**Cricetulus griseus I79_009926 (Aldose reductase)**

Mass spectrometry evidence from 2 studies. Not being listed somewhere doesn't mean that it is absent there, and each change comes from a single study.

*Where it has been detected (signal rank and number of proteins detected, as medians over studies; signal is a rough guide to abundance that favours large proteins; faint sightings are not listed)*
• CHO cells; #61 of 1100 (1 study)

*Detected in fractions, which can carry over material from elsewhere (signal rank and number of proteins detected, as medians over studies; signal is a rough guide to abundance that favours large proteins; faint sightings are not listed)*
• CHO cells, subcellular fractions pooled; #360 of 4600 (1 study)

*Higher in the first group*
• CHO DP-12 cells in fed-batch suspension culture, day 8; concentrated feed (hyperosmolality) vs control medium addition, day 8: 2.9-fold (n=4)